== Macaca mulatta SH3KBP1 – SH3 domain-containing kinase-binding protein 1 [F6SU56] ==

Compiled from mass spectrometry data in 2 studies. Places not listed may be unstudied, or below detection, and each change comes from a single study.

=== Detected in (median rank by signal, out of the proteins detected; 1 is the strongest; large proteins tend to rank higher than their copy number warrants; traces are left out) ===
  thymus  #1500 of 6800 (1 study)
  hypothalamus  #2100 of 6100 (1 study)
  pituitary gland  #2500 of 7200 (1 study)
  cecum  #2400 of 6500 (1 study)
  lung  #2400 of 6200 (1 study)
  frontal pole  #2500 of 6000 (1 study)
  stomach  #3100 of 6600 (1 study)
  fallopian tube  #3200 of 6400 (1 study)
  hippocampus  #3100 of 5800 (1 study)
  aortic arch  #2900 of 4800 (1 study)
  adrenal gland  #3800 of 7100 (1 study)
  thyroid gland  #3400 of 5000 (1 study)

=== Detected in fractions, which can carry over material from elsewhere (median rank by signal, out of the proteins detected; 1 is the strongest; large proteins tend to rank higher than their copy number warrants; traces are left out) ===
  prefrontal cortex, heat-stable fraction  #300 of 1200 (1 study)